Title: Cricetulus griseus H671_3g9259 (Presequence protease) [A0A061ID45]

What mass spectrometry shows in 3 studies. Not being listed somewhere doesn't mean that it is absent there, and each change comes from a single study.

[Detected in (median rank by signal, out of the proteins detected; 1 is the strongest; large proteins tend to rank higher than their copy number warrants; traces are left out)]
- V79 cells; no. 790 of 2200 (1 study)
- CHO cells; no. 600 of 1100 (1 study)

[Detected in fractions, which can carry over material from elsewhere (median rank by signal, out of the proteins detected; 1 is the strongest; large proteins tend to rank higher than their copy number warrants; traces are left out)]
- CHO cells, subcellular fractions pooled; no. 530 of 4600 (1 study)